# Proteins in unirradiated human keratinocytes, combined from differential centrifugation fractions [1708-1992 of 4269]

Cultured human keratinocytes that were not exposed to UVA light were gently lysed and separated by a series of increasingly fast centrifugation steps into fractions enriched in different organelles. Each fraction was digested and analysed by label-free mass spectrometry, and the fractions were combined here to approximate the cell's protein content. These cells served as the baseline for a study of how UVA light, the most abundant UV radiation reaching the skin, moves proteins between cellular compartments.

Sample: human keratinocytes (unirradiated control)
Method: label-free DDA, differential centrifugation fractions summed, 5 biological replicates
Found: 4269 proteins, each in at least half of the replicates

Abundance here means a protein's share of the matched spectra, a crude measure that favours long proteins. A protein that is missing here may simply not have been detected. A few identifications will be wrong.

Symbol	Protein id	Protein name	Share (ppm)	Seen in
NRBP1	Q9UHY1	Nuclear receptor-binding protein	110	5/5
KIF2A	O00139	Kinesin-like protein KIF2A	110	5/5
MYCBP	Q99417	c-Myc-binding protein	110	5/5
ETHE1	O95571	Persulfide dioxygenase ETHE1, mitochondrial	110	5/5
ALPG	P10696	Alkaline phosphatase, germ cell type	110	5/5
PLXNA1	Q9UIW2	Plexin-A1	110	5/5
CYP4F12	Q9HCS2	Cytochrome P450 4F12	100	4/5
SLC12A2	P55011	Solute carrier family 12 member 2	100	5/5
COBLL1	Q53SF7	Cordon-bleu protein-like 1	100	5/5
NCAPD2	Q15021	Condensin complex subunit 1	100	5/5
CHERP	Q8IWX8	Calcium homeostasis endoplasmic reticulum protein	100	5/5
NECTIN2	Q92692	Nectin-2	100	5/5
LSM14B	Q9BX40	Protein LSM14 homolog B	100	5/5
PARP9	Q8IXQ6	Protein mono-ADP-ribosyltransferase PARP9	100	5/5
ARL6IP5	O75915	PRA1 family protein 3	100	5/5
PGM2	Q96G03	Phosphopentomutase	100	5/5
NDUFA7	O95182	NADH dehydrogenase [ubiquinone] 1 alpha subcomplex subunit 7	100	5/5
HPRT1	P00492	Hypoxanthine-guanine phosphoribosyltransferase	100	5/5
FXR2	P51116	RNA-binding protein FXR2	100	5/5
MRPS18B	Q9Y676	Small ribosomal subunit protein mS40	100	5/5
NLRP2	Q9NX02	NACHT, LRR and PYD domains-containing protein 2	100	5/5
PRPSAP2	O60256	Phosphoribosyl pyrophosphate synthase-associated protein 2	100	5/5
CSNK2A2	P19784	Casein kinase II subunit alpha'	100	5/5
STT3B	Q8TCJ2	Dolichyl-diphosphooligosaccharide--protein glycosyltransferase subunit STT3B	100	5/5
PITRM1	Q5JRX3	Presequence protease, mitochondrial	100	5/5
IFI35	P80217	Interferon-induced 35 kDa protein	100	5/5
H1-1	Q02539	Histone H1.1	100	5/5
PPP2R5D	Q14738	Serine/threonine-protein phosphatase 2A 56 kDa regulatory subunit delta isoform	100	5/5
CLNS1A	P54105	Methylosome subunit pICln	100	5/5
MYG1	Q9HB07	MYG1 exonuclease	100	5/5
TBL1Y/TBL1XR1	Q9BQ87	F-box-like/WD repeat-containing protein TBL1Y	100	5/5
CD47	Q08722	Leukocyte surface antigen CD47	100	5/5
CHTOP	Q9Y3Y2	Chromatin target of PRMT1 protein	100	5/5
RO60	P10155	RNA-binding protein RO60	100	5/5
TNS4	Q8IZW8	Tensin-4	100	5/5
EPN1	Q9Y6I3	Epsin-1	100	5/5
NXF1	Q9UBU9	Nuclear RNA export factor 1	100	5/5
POP1	Q99575	Ribonucleases P/MRP protein subunit POP1	100	5/5
NTPCR	Q9BSD7	Cancer-related nucleoside-triphosphatase	100	5/5
VAT1	Q99536	Synaptic vesicle membrane protein VAT-1 homolog	100	5/5
STAM2	O75886	Signal transducing adapter molecule 2	100	5/5
PCM1	Q15154	Pericentriolar material 1 protein	100	5/5
STK26	Q9P289	Serine/threonine-protein kinase 26	100	5/5
SEC63	Q9UGP8	Translocation protein SEC63 homolog	100	5/5
RPL36A/RPL36AL	P83881	Large ribosomal subunit protein eL42	100	5/5
APOO	Q9BUR5	MICOS complex subunit MIC26	100	5/5
CTSC	P53634	Dipeptidyl peptidase 1	100	5/5
NT5DC1	Q5TFE4	5'-nucleotidase domain-containing protein 1	100	5/5
MRPL50	Q8N5N7	Large ribosomal subunit protein mL50	100	5/5
TSPO	P30536	Translocator protein	100	5/5
NUP98	P52948	Nuclear pore complex protein Nup98-Nup96	100	5/5
EIF4E	P06730	Eukaryotic translation initiation factor 4E	100	5/5
RAB11FIP1/RAB11FIP2	Q6WKZ4	Rab11 family-interacting protein 1	100	5/5
DENR	O43583	Density-regulated protein	100	5/5
DDX39A	O00148	ATP-dependent RNA helicase DDX39A	99	5/5
RALB	P11234	Ras-related protein Ral-B	99	5/5
PI4K2A	Q9BTU6	Phosphatidylinositol 4-kinase type 2-alpha	99	5/5
NOB1	Q9ULX3	RNA-binding protein NOB1	99	5/5
BLVRB	P30043	Flavin reductase (NADPH)	99	5/5
RBM10	P98175	RNA-binding protein 10	99	5/5
MRPS27	Q92552	Small ribosomal subunit protein mS27	99	5/5
SSR3	Q9UNL2	Translocon-associated protein subunit gamma	99	5/5
NDUFA6	P56556	NADH dehydrogenase [ubiquinone] 1 alpha subcomplex subunit 6	99	5/5
SLC9A1	P19634	Sodium/hydrogen exchanger 1	99	5/5
SKIC8	Q9GZS3	Superkiller complex protein 8	99	5/5
VPS18	Q9P253	Vacuolar protein sorting-associated protein 18 homolog	99	5/5
VPS28	Q9UK41	Vacuolar protein sorting-associated protein 28 homolog	98	5/5
MRPL37	Q9BZE1	Large ribosomal subunit protein mL37	98	5/5
NEK9	Q8TD19	Serine/threonine-protein kinase Nek9	98	5/5
NDUFAF4	Q9P032	NADH dehydrogenase [ubiquinone] 1 alpha subcomplex assembly factor 4	98	5/5
FKBP11	Q9NYL4	Peptidyl-prolyl cis-trans isomerase FKBP11	98	5/5
PCDH1	Q08174	Protocadherin-1	98	5/5
PARVB/PARVA	Q9HBI1	Beta-parvin	98	5/5
AAK1	Q2M2I8	AP2-associated protein kinase 1	97	5/5
CIB1	Q99828	Calcium and integrin-binding protein 1	97	5/5
SH3BGRL3	Q9H299	SH3 domain-binding glutamic acid-rich-like protein 3	97	5/5
FTSJ3	Q8IY81	pre-rRNA 2'-O-ribose RNA methyltransferase FTSJ3	97	5/5
VTI1B	Q9UEU0	Vesicle transport through interaction with t-SNAREs homolog 1B	97	5/5
OGFR	Q9NZT2	Opioid growth factor receptor	97	5/5
NUP155	O75694	Nuclear pore complex protein Nup155	96	5/5
ODR4	Q5SWX8	Protein odr-4 homolog	96	5/5
SAFB	Q15424	Scaffold attachment factor B1	96	5/5
CPOX	P36551	Oxygen-dependent coproporphyrinogen-III oxidase, mitochondrial	95	5/5
TYMP	P19971	Thymidine phosphorylase	95	5/5
SURF6	O75683	Surfeit locus protein 6	95	5/5
CCDC124	Q96CT7	Coiled-coil domain-containing protein 124	95	5/5
KRAS	P01116	GTPase KRas	95	5/5
H2AX/H2AC1	P16104	Histone H2AX	95	5/5
IFIT3	O14879	Interferon-induced protein with tetratricopeptide repeats 3	95	5/5
VPS26B	Q4G0F5	Vacuolar protein sorting-associated protein 26B	95	5/5
ATP6V1C1	P21283	V-type proton ATPase subunit C 1	95	5/5
NFKB2	Q00653	Nuclear factor NF-kappa-B p100 subunit	95	5/5
ACP1	P24666	Low molecular weight phosphotyrosine protein phosphatase	95	5/5
VPS16	Q9H269	Vacuolar protein sorting-associated protein 16 homolog	94	5/5
PARP4	Q9UKK3	Protein mono-ADP-ribosyltransferase PARP4	94	5/5
TP53BP1	Q12888	TP53-binding protein 1	94	5/5
BPNT1	O95861	3'(2'),5'-bisphosphate nucleotidase 1	94	5/5
SLC20A2	Q08357	Sodium-dependent phosphate transporter 2	94	5/5
CSNK2B	P67870	Casein kinase II subunit beta	94	5/5
TOR1AIP2	Q8NFQ8	Torsin-1A-interacting protein 2	94	5/5
HACD3	Q9P035	Very-long-chain (3R)-3-hydroxyacyl-CoA dehydratase 3	94	5/5
MRPL48	Q96GC5	Large ribosomal subunit protein mL48	94	5/5
ARL1	P40616	ADP-ribosylation factor-like protein 1	93	5/5
PLP2	Q04941	Proteolipid protein 2	93	5/5
PIGK	Q92643	GPI-anchor transamidase	93	5/5
LAMA5	O15230	Laminin subunit alpha-5	93	5/5
THYN1	Q9P016	Thymocyte nuclear protein 1	93	5/5
YAP1	P46937	Transcriptional coactivator YAP1	93	5/5
TAX1BP3	O14907	Tax1-binding protein 3	93	5/5
GPX2	P18283	Glutathione peroxidase 2	93	5/5
PFKM	P08237	ATP-dependent 6-phosphofructokinase, muscle type	93	5/5
CCDC9B	Q6ZUT6	Coiled-coil domain-containing protein 9B	93	5/5
SF3B4	Q15427	Splicing factor 3B subunit 4	93	5/5
TNPO3	Q9Y5L0	Transportin-3	93	5/5
PHLDA3	Q9Y5J5	Pleckstrin homology-like domain family A member 3	93	5/5
PURA	Q00577	Transcriptional activator protein Pur-alpha	93	5/5
EXOC2	Q96KP1	Exocyst complex component 2	93	5/5
BZW1	Q7L1Q6	eIF5-mimic protein 2	93	5/5
NUBP1	P53384	Cytosolic Fe-S cluster assembly factor NUBP1	93	5/5
MSH2	P43246	DNA mismatch repair protein Msh2	93	5/5
HM13	Q8TCT9	Signal peptide peptidase	93	5/5
SYK	P43405	Tyrosine-protein kinase SYK	92	5/5
NCEH1	Q6PIU2	Neutral cholesterol ester hydrolase 1	92	5/5
MYL1/MYL3	P05976	Myosin light chain 1/3, skeletal muscle isoform	92	5/5
EXOC7	Q9UPT5	Exocyst complex component 7	92	5/5
CD46	P15529	Membrane cofactor protein	92	5/5
ADSL	P30566	Adenylosuccinate lyase	92	5/5
MGST3	O14880	Glutathione S-transferase 3, mitochondrial	92	5/5
EML3	Q32P44	Echinoderm microtubule-associated protein-like 3	92	5/5
RPS29	P62273	Small ribosomal subunit protein uS14	92	5/5
HPGD	P15428	15-hydroxyprostaglandin dehydrogenase [NAD(+)]	92	5/5
ME2/ME3	P23368	NAD-dependent malic enzyme, mitochondrial	92	5/5
PTPA	Q15257	Serine/threonine-protein phosphatase 2A activator	91	5/5
ARHGEF2	Q92974	Rho guanine nucleotide exchange factor 2	91	5/5
PDHX	O00330	Pyruvate dehydrogenase protein X component, mitochondrial	91	5/5
MAP7D1	Q3KQU3	MAP7 domain-containing protein 1	91	5/5
INPP4B	O15327	Inositol polyphosphate 4-phosphatase type II	91	5/5
OCLN	Q16625	Occludin	90	5/5
STK38/STK38L	Q15208	Serine/threonine-protein kinase 38	90	5/5
OCIAD2	Q56VL3	OCIA domain-containing protein 2	90	5/5
TPM2	P07951	Tropomyosin beta chain	90	5/5
HRNR	Q86YZ3	Hornerin	90	5/5
CLTB	P09497	Clathrin light chain B	90	5/5
SNRPF	P62306	Small nuclear ribonucleoprotein F	90	5/5
PODXL	O00592	Podocalyxin	90	5/5
KPNA4	O00629	Importin subunit alpha-3	90	5/5
CSRP2	Q16527	Cysteine and glycine-rich protein 2	90	5/5
MRPL17	Q9NRX2	Large ribosomal subunit protein bL17m	89	5/5
NECTIN4	Q96NY8	Nectin-4	89	5/5
AGK	Q53H12	Acylglycerol kinase, mitochondrial	89	5/5
PHPT1	Q9NRX4	14 kDa phosphohistidine phosphatase	89	5/5
ADPGK	Q9BRR6	ADP-dependent glucokinase	89	5/5
CDA	P32320	Cytidine deaminase	89	5/5
TMEM109	Q9BVC6	Voltage-gated monoatomic cation channel TMEM109	89	5/5
DTYMK	P23919	Thymidylate kinase	89	5/5
NDUFA4	O00483	Cytochrome c oxidase subunit NDUFA4	89	5/5
RBM17	Q96I25	Splicing factor 45	89	5/5
ZFPL1	O95159	Zinc finger protein-like 1	88	5/5
MRPS17	Q9Y2R5	Small ribosomal subunit protein uS17m	88	5/5
EMC7	Q9NPA0	Endoplasmic reticulum membrane protein complex subunit 7	88	5/5
KLC1	Q07866	Kinesin light chain 1	88	5/5
TXNRD1	Q16881	Thioredoxin reductase 1, cytoplasmic	88	5/5
NAA10	P41227	N-alpha-acetyltransferase 10	88	5/5
JPT1	Q9UK76	Jupiter microtubule associated homolog 1	88	5/5
SSH3	Q8TE77	Protein phosphatase Slingshot homolog 3	88	5/5
TSN	Q15631	Translin	88	5/5
TMEM43	Q9BTV4	Transmembrane protein 43	88	5/5
ARFGAP1	Q8N6T3	ADP-ribosylation factor GTPase-activating protein 1	88	5/5
MRPS26	Q9BYN8	Small ribosomal subunit protein mS26	87	5/5
PPP1R14B	Q96C90	Protein phosphatase 1 regulatory subunit 14B	87	5/5
NTMT1	Q9BV86	N-terminal Xaa-Pro-Lys N-methyltransferase 1	87	5/5
APOBEC3D/APOBEC3C	Q96AK3	DNA dC->dU-editing enzyme APOBEC-3D	87	5/5
RBM26	Q5T8P6	RNA-binding protein 26	87	5/5
EBNA1BP2	Q99848	Probable rRNA-processing protein EBP2	87	5/5
ANP32E	Q9BTT0	Acidic leucine-rich nuclear phosphoprotein 32 family member E	87	5/5
EEF1E1	O43324	Eukaryotic translation elongation factor 1 epsilon-1	87	5/5
CYSRT1	A8MQ03	Cysteine-rich tail protein 1	87	5/5
MRPL44	Q9H9J2	Large ribosomal subunit protein mL44	86	5/5
MRPS7	Q9Y2R9	Small ribosomal subunit protein uS7m	86	5/5
CEACAM5/CEACAM8/CEACAM3	P06731	Cell adhesion molecule CEACAM5	86	5/5
USP9X	Q93008	Ubiquitin carboxyl-terminal hydrolase 9X	86	5/5
TUBGCP2	Q9BSJ2	Gamma-tubulin complex component 2	86	5/5
NUBP2	Q9Y5Y2	Cytosolic Fe-S cluster assembly factor NUBP2	86	5/5
GNPNAT1	Q96EK6	Glucosamine 6-phosphate N-acetyltransferase	86	5/5
BAX	Q07812	Apoptosis regulator BAX	86	5/5
PPIG	Q13427	Peptidyl-prolyl cis-trans isomerase G	85	5/5
RTKN	Q9BST9	Rhotekin	85	5/5
PPIH	O43447	Peptidyl-prolyl cis-trans isomerase H	85	5/5
REEP5	Q00765	Receptor expression-enhancing protein 5	85	5/5
WDFY1	Q8IWB7	WD repeat and FYVE domain-containing protein 1	85	5/5
TOMM6	Q96B49	Mitochondrial import receptor subunit TOM6 homolog	85	5/5
RAB13/RAB15	P51153	Ras-related protein Rab-13	85	5/5
CHMP6	Q96FZ7	Charged multivesicular body protein 6	85	5/5
PQBP1	O60828	Polyglutamine-binding protein 1	85	5/5
ERC2/ERC1	O15083	ERC protein 2	85	5/5
MARCKSL1	P49006	MARCKS-related protein	85	5/5
RBX1	P62877	E3 ubiquitin-protein ligase RBX1	84	5/5
KPNA5/KPNA6	O15131	Importin subunit alpha-6	84	5/5
TIMM10	P62072	Mitochondrial import inner membrane translocase subunit Tim10	84	5/5
HYPK	Q9NX55	Huntingtin-interacting protein K	84	5/5
YTHDF2	Q9Y5A9	YTH domain-containing family protein 2	84	5/5
DHRS1	Q96LJ7	Dehydrogenase/reductase SDR family member 1	84	5/5
BAG2	O95816	BAG family molecular chaperone regulator 2	84	5/5
DYNC1LI1	Q9Y6G9	Cytoplasmic dynein 1 light intermediate chain 1	84	5/5
TRIP4	Q15650	Activating signal cointegrator 1	84	5/5
PNP	P00491	Purine nucleoside phosphorylase	84	5/5
ZNRD2	O60232	Protein ZNRD2	84	5/5
MT1X	P80297	Metallothionein-1X	84	5/5
CIAO1	O76071	Probable cytosolic iron-sulfur protein assembly protein CIAO1	84	5/5
TSPAN1	O60635	Tetraspanin-1	83	5/5
UBA3	Q8TBC4	NEDD8-activating enzyme E1 catalytic subunit	83	5/5
WDR74	Q6RFH5	WD repeat-containing protein 74	83	5/5
MRPL24	Q96A35	Large ribosomal subunit protein uL24m	83	5/5
S100A13	Q99584	Protein S100-A13	83	5/5
LAMTOR5	O43504	Ragulator complex protein LAMTOR5	83	5/5
RBM12	Q9NTZ6	RNA-binding protein 12	83	5/5
EIF2B5	Q13144	Translation initiation factor eIF2B subunit epsilon	83	5/5
NUTF2	P61970	Nuclear transport factor 2	83	5/5
MTOR	P42345	Serine/threonine-protein kinase mTOR	83	5/5
PTPRD/PTPRS	P23468	Receptor-type tyrosine-protein phosphatase delta	83	5/5
ARFIP1	P53367	Arfaptin-1	83	5/5
TUBB3	Q13509	Tubulin beta-3 chain	82	5/5
POLD2	P49005	DNA polymerase delta subunit 2	82	5/5
PTPN11	Q06124	Tyrosine-protein phosphatase non-receptor type 11	82	5/5
DOCK9	Q9BZ29	Dedicator of cytokinesis protein 9	82	5/5
PRP4K	Q13523	Serine/threonine-protein kinase PRP4 homolog	82	5/5
EIF2B1	Q14232	Translation initiation factor eIF2B subunit alpha	82	5/5
MAP4K4	O95819	Mitogen-activated protein kinase kinase kinase kinase 4	82	5/5
ABCB6	Q9NP58	ATP-binding cassette sub-family B member 6	82	5/5
PLEKHA7	Q6IQ23	Pleckstrin homology domain-containing family A member 7	82	5/5
ECSIT	Q9BQ95	Evolutionarily conserved signaling intermediate in Toll pathway, mitochondrial	82	5/5
CARM1	Q86X55	Histone-arginine methyltransferase CARM1	82	5/5
MCCC2	Q9HCC0	Methylcrotonoyl-CoA carboxylase beta chain, mitochondrial	82	5/5
CBR3	O75828	Carbonyl reductase [NADPH] 3	82	5/5
CASP7	P55210	Caspase-7	82	5/5
OXA1L	Q15070	Mitochondrial inner membrane protein OXA1L	81	5/5
BRIX1	Q8TDN6	Ribosome biogenesis protein BRX1 homolog	81	5/5
GIPC1	O14908	PDZ domain-containing protein GIPC1	81	5/5
TM9SF1	O15321	Transmembrane 9 superfamily member 1	81	5/5
HEBP1	Q9NRV9	Heme-binding protein 1	81	5/5
APOOL	Q6UXV4	MICOS complex subunit MIC27	81	5/5
CD55	P08174	Complement decay-accelerating factor	81	5/5
PRPF3	O43395	U4/U6 small nuclear ribonucleoprotein Prp3	81	5/5
NUP133	Q8WUM0	Nuclear pore complex protein Nup133	81	5/5
RNPS1	Q15287	RNA-binding protein with serine-rich domain 1	80	5/5
FABP5P3/FABP5	A8MUU1	Putative fatty acid-binding protein 5-like protein 3	80	5/5
RAB18	Q9NP72	Ras-related protein Rab-18	80	5/5
COPS2	P61201	COP9 signalosome complex subunit 2	80	5/5
UPP1	Q16831	Uridine phosphorylase 1	80	5/5
CTPS1	P17812	CTP synthase 1	80	5/5
EXOSC10	Q01780	Exosome complex component 10	80	5/5
MRE11	P49959	Double-strand break repair protein MRE11	80	5/5
DNAJC19	Q96DA6	Mitochondrial import inner membrane translocase subunit TIM14	80	5/5
ABHD10	Q9NUJ1	Palmitoyl-protein thioesterase ABHD10, mitochondrial	80	5/5
VSNL1	P62760	Visinin-like protein 1	79	5/5
HSPA14	Q0VDF9	Heat shock 70 kDa protein 14	79	5/5
LBR	Q14739	Delta(14)-sterol reductase LBR	79	5/5
RBM28	Q9NW13	RNA-binding protein 28	79	5/5
SGTA	O43765	Small glutamine-rich tetratricopeptide repeat-containing protein alpha	79	5/5
UBE2Z	Q9H832	Ubiquitin-conjugating enzyme E2 Z	79	5/5
NLE1	Q9NVX2	Notchless protein homolog 1	79	5/5
PBDC1	Q9BVG4	Protein PBDC1	79	5/5
MOB1B/MOB1A	Q7L9L4	MOB kinase activator 1B	79	5/5
TMPRSS4	Q9NRS4	Transmembrane protease serine 4	79	5/5
MRPS18A	Q9NVS2	Large ribosomal subunit protein mL66	79	5/5
CD81	P60033	CD81 antigen	79	5/5
SURF4	O15260	Surfeit locus protein 4	79	5/5
ENDOD1	O94919	Endonuclease domain-containing 1 protein	78	5/5
OSBPL8	Q9BZF1	Oxysterol-binding protein-related protein 8	78	5/5
ZC3H4	Q9UPT8	Zinc finger CCCH domain-containing protein 4	78	5/5
KDSR	Q06136	3-ketodihydrosphingosine reductase	78	5/5
GFPT2/GFPT1	O94808	Glutamine--fructose-6-phosphate aminotransferase [isomerizing] 2	78	5/5
HDHD5	Q9BXW7	Haloacid dehalogenase-like hydrolase domain-containing 5	78	5/5
VAMP1/VAMP2	P23763	Vesicle-associated membrane protein 1	78	5/5
ALG2	Q9H553	Alpha-1,3/1,6-mannosyltransferase ALG2	78	5/5
C3	P01024	Complement C3	78	4/5
ARF5	P84085	ADP-ribosylation factor 5	78	5/5
TMX3	Q96JJ7	Protein disulfide-isomerase TMX3	78	5/5
CASP1	P29466	Caspase-1	78	5/5
GPNMB	Q14956	Transmembrane glycoprotein NMB	78	5/5
CETN2/CETN1	P41208	Centrin-2	78	5/5
PRRC2B	Q5JSZ5	Protein PRRC2B	78	5/5
LCN2	P80188	Neutrophil gelatinase-associated lipocalin	78	4/5
CHCHD6	Q9BRQ6	MICOS complex subunit MIC25	78	5/5
RCN2	Q14257	Reticulocalbin-2	78	5/5